STX16 (t-SNARE coiled-coil homology domain-containing protein), Bos taurus

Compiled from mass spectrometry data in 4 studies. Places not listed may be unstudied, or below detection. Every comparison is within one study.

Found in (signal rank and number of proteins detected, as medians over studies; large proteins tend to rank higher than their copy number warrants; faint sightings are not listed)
  embryo  no. 830 of 1700 (1 study)
  8-12 cell embryo  no. 870 of 1600 (1 study)
  4-6 cell embryo  no. 980 of 1600 (1 study)
  testis  no. 2600 of 4400 (1 study)
  granulosa cells  no. 2700 of 4100 (1 study)